Methanococcus maripaludis MMP0176 CDC48 cell division cycle protein family member

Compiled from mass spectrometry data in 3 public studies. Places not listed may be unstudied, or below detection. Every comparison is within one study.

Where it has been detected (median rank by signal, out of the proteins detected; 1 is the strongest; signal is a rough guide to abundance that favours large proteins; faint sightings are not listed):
- cultured cells: #20 of 730 (3 studies, 19 to 87)
- cultured cells (Methanococcus maripaludis with Desulfovibrio vulgaris): #360 of 3000 (1 study)

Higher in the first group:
- HR2 coculture sample 300 vs ancestral coculture, in syntrophic coculture of Methanococcus maripaludis and Desulfovibrio vulgaris: 2.2× (n=5)
- HR2 coculture sample 1000 vs ancestral coculture, in syntrophic coculture of Methanococcus maripaludis and Desulfovibrio vulgaris: 2.4× (n=5)